# LOC107903915 (Aconitate hydratase), Gossypium hirsutum [A0A1U8JBK3]

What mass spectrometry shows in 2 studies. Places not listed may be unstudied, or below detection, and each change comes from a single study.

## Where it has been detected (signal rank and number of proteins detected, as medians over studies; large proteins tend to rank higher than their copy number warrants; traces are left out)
anther; #88 of 3100 (1 study)
mature pollen; #170 of 4400 (1 study)
pollen, binucleate microspore stage; #240 of 4500 (1 study)
pollen, uninucleate microspore stage; #380 of 4400 (1 study)
pollen; #190 of 810 (1 study)
pollen, tetrad stage; #540 of 4400 (1 study)
leaf; #1200 of 3000 (1 study)